# OXSM, 3-oxoacyl-[acyl-carrier-protein] synthase, mitochondrial, Chlorocebus sabaeus [A0A0D9RBF6]

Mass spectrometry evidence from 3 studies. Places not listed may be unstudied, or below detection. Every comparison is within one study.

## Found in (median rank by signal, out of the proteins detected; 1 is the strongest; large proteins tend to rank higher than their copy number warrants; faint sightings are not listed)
Vero E6 cells	#2900 of 6100 (1 study)
COS-7 cells	#3400 of 7900 (1 study)
Vero E6 cells (Chlorocebus sabaeus with Severe acute respiratory syndrome coronavirus 2)	#2800 of 5300 (2 studies, 2600 to 3000)